Probable butyrate kinase (buk), Clostridioides difficile

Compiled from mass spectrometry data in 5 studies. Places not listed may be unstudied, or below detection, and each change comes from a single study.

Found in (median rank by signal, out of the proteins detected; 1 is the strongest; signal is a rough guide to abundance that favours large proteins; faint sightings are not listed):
  cultured cells (Clostridioides difficile with Agathobacter rectalis)  #48 of 1700 (1 study)
  spores  #57 of 1100 (1 study)
  cultured cells  #98 of 1600 (3 studies, 57 to 150)

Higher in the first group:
  spores of Clostridioides difficile 630 vs vegetative cells of Clostridioides difficile 630 grown in culture; spores vs vegetative cells: 1.8x (n=3)